## Human MCF10A breast epithelial cells in direct co-culture with transformed M1B26 cells versus grown alone

Red-labelled normal MCF10A mammary epithelial cells were grown in direct contact with green-labelled transformed M1B26 cells, a derivative modelling early breast transformation, and then the whole red population was recovered by cell sorting. These were compared with MCF10A cells grown on their own. Direct contact allows tunneling nanotubes to connect the two cell types, through which transformed cells transfer material such as the BMP receptor BMPR1b.

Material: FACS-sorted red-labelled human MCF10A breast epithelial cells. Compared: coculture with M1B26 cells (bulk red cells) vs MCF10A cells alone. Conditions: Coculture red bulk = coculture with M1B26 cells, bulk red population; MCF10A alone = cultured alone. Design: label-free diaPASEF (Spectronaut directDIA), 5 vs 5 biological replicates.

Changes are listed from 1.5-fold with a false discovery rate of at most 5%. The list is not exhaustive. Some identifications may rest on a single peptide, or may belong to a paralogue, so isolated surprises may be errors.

Of 7155 proteins tested, 12 were higher and 7 lower in “Coculture red bulk” than in “MCF10A alone”.

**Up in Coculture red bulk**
Laminin subunit gamma-2 (LAMC2) [Q13753] | 3.7×, 5/5 agree
Laminin subunit beta-3 (LAMB3) [Q13751] | 3×, 5/5 agree
Histone H1.10 (H1-10) [Q92522] | 2×, 5/5 agree
Complement decay-accelerating factor (CD55) [P08174] | 1.9×, 5/5 agree
Histone H1.0 (H1-0) [P07305] | 1.8×, 5/5 agree
5'-nucleotidase (NT5E) [P21589] | 1.8×, 5/5 agree
Laminin subunit alpha-3 (LAMA3) [Q16787] | 1.8×, 5/5 agree
Annexin A3 (ANXA3) [P12429] | 1.7×, 5/5 agree
Arginase-2, mitochondrial (ARG2) [P78540] | 1.6×, 5/5 agree
Ribonucleoside-diphosphate reductase subunit M2 B (RRM2B) [Q7LG56] | 1.6×, 5/5 agree
Guanine deaminase (GDA) [Q9Y2T3] | 1.5×, 5/5 agree
Filamin-B (FLNB) [O75369] | 1.5×, 5/5 agree

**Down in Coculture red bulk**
Thymidylate synthase (TYMS) [P04818] | 4.8×, 4/4 agree
Syndecan-4 (SDC4) [P31431] | 2×, 5/5 agree
Eukaryotic elongation factor 2 kinase (EEF2K) [O00418] | 2×, 5/5 agree
Ubiquinol-cytochrome c reductase complex assembly factor 5 (UQCC5) [Q8WVI0] | 1.9×, 5/5 agree
Catalase (CAT) [P04040] | 1.7×, 5/5 agree
cAMP-dependent protein kinase type I-alpha regulatory subunit (PRKAR1A) [P10644] | 1.6×, 5/5 agree
Complement C3 (C3) [P01024] | 1.5×, 5/5 agree

All three chains of laminin-332 (LAMA3, LAMB3, LAMC2) rise together in co-cultured cells, pointing to altered basement-membrane production. Thymidylate synthase falls most strongly, which may partly reflect slower proliferation in mixed cultures. Complement proteins move in opposite directions, with the regulator CD55 higher and C3 lower.